Proteins co-immunoprecipitated with HDAC6 from unstressed mouse fibroblasts, wild type versus HDAC6 knockout

HDAC6 is a mainly cytoplasmic class IIb deacetylase whose substrates include α-tubulin and cortactin, and which links ubiquitinated proteins to dynein. HDAC6 was immunoprecipitated from untreated wild-type and HDAC6 knockout mouse fibroblasts; the knockout pull-down shows what the antibody and beads capture without the bait, giving the baseline interaction set.

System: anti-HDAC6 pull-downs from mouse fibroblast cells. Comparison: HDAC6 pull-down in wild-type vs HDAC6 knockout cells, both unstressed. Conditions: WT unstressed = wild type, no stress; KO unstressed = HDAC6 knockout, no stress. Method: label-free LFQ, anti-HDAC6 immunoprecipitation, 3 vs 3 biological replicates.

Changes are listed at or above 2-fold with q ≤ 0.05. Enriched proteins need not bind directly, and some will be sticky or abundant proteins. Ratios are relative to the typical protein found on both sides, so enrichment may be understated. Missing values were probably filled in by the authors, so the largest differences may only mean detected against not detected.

Of 563 proteins compared, 37 were enriched.

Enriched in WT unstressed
- Hdac6 — 2900×, q=1e-06
- Myo7a — 29×, q=0.0004
- Rusc1 — 8.6×, q=0.002
- Myh14 — 7×, q=0.0006
- Myh9 — 4.8×, q=0.001
- Sart3 — 4×, q=0.006
- Cnn2 — 3.9×, q=0.04
- Map4 — 3.8×, q=0.0006
- Col12a1 — 3.7×, q=0.03
- Ablim1 — 3.7×, q=0.03
- Myl12a — 3.5×, q=0.004
- Myl9 — 3.3×, q=0.01
- Fam98a — 3.3×, q=0.03
- Myl12b — 3.2×, q=0.04
- Plec — 2.9×, q=0.01
- Tpm1 — 2.9×, q=0.006
- Bag3 — 2.8×, q=0.02
- Myl6 — 2.7×, q=0.009
- Cpeb4 — 2.6×, q=0.008
- Purb — 2.6×, q=0.03
- Lamb2 — 2.6×, q=0.03
- Pura — 2.5×, q=0.03
- Samd4a — 2.5×, q=0.04
- Snx24 — 2.4×, q=0.05
- Dnajc3 — 2.4×, q=0.009
- Cd2ap — 2.3×, q=0.0006
- Ywhaq — 2.3×, q=0.02
- Cit — 2.3×, q=0.03
- Hexim1 — 2.2×, q=0.01
- Myh10 — 2.2×, q=0.01
- Wdr37 — 2.2×, q=0.01
- Ahnak — 2.2×, q=0.0009
- Tpm3 — 2.2×, q=0.02
- Atxn2 — 2.1×, q=0.02
- Rnf213 — 2.1×, q=0.05
- FAM120A — 2×, q=0.03
- Banf1 — 2×, q=0.03

Apart from HDAC6 itself and myosin VIIa, enrichment is modest; non-muscle myosin II chains, tropomyosins and calponin-2 appear, together with RNA-binding proteins such as Pur-α, Pur-β, Samd4a and Cpeb4. Myosin VIIa is the most enriched partner.